**Defa26 Alpha-defensin 26 in Mus musculus**

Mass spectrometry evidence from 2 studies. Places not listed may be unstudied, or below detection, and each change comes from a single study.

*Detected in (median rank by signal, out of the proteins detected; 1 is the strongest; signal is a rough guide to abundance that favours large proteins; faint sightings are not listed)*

- Paneth cells (Mus musculus with Salmonella enterica) — #120 of 4600 (1 study)
- Paneth cells — #140 of 4600 (1 study)
- intestine — #1800 of 8000 (1 study)